Title: Os08g0427900 (Os08g0427900 protein), Oryza sativa [Q7EY69]

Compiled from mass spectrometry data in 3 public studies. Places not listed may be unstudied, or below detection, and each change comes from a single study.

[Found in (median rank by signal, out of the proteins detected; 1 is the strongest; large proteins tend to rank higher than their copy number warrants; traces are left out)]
cultured cells; #1300 of 1900 (1 study)
shoot; #2300 of 4300 (1 study)
shoot (Oryza sativa with Rhizoctonia solani); #2600 of 4300 (1 study)
seed; #4200 of 6000 (1 study)